Title: dynll1 (Dynein light chain) in Xenopus tropicalis [Q6DEU5]

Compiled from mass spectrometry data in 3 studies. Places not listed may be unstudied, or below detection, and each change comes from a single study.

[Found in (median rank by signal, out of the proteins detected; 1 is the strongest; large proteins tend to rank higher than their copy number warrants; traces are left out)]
  toe tip with claw — no. 360 of 2100 (1 study)
  toe tip — no. 470 of 2300 (1 study)
  stratum corneum — no. 170 of 290 (1 study)
  back skin — no. 620 of 2100 (1 study)
  embryo — no. 620 of 1900 (1 study)

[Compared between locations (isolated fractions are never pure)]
  clawed inner toe tips vs back skin [Xenopus tropicalis]: 1.9× higher (n=3)